# Canis lupus PLPP1 Phospholipid phosphatase 1 [F1PVT9]

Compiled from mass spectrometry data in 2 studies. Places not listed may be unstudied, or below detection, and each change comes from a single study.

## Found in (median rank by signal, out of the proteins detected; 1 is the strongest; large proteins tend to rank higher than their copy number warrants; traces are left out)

endothelial colony-forming cells  rank 2900 of 7200 (1 study)

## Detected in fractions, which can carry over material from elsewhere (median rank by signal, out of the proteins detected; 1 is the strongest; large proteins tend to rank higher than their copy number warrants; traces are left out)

jejunum, mucus  rank 760 of 3500 (1 study)
duodenum, mucus  rank 810 of 3300 (1 study)